**Glycine max GLYMA_14G055200 (Ataxin-2 C-terminal domain-containing protein)**

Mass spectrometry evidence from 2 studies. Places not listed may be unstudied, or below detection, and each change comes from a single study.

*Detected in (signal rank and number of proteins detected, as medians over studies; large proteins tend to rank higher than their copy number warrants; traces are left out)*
* seed | #2200 of 3500 (1 study)
* root | #3300 of 5500 (1 study)

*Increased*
* flooding (2 days) vs non-flooded, in wild type — roots including hypocotyl of 4-day-old soybean seedlings, cultivar Enrei — 7.5× (n=3)
* flooding (2 days) vs non-flooded, in mutant line — roots including hypocotyl of 4-day-old soybean seedlings, flooding-tolerant mutant line — 3.8× (n=3)